PPP1R12C – Protein phosphatase 1 regulatory subunit 12C in Bos taurus

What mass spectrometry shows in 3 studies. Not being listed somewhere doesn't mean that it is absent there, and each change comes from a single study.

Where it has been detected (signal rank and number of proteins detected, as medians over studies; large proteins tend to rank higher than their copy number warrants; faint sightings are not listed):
• testis	rank 1000 of 4400 (1 study)
• arcuate nucleus	rank 2000 of 4300 (1 study)

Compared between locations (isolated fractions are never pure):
• Bos taurus decellularized extracellular matrix | endometrium vs oviduct | 1.7-fold lower (n=10)
• Bos taurus decellularized extracellular matrix | ovarian cortex vs ovarian medulla | 1.5-fold lower (n=10)